**ZMO1688 (Folate-binding protein YgfZ) in Zymomonas mobilis**

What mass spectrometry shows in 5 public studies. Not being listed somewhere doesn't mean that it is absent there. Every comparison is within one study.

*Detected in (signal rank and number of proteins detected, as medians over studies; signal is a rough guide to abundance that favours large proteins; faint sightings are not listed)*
* cultured cells	rank 910 of 1500 (5 studies, 860 to 970)

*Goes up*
* cell pellets of Zymomonas mobilis ZM4 expressing Caulobacter crescentus glycosyl hydrolase GH3; cellobiose-adapted growth vs glucose growth: 2.4-fold (n=3)
* extracellular fraction (culture supernatant) of Zymomonas mobilis ZM4 expressing Caulobacter crescentus glycosyl hydrolase GH3; cellobiose-adapted growth vs glucose growth: 1.5-fold (n=3)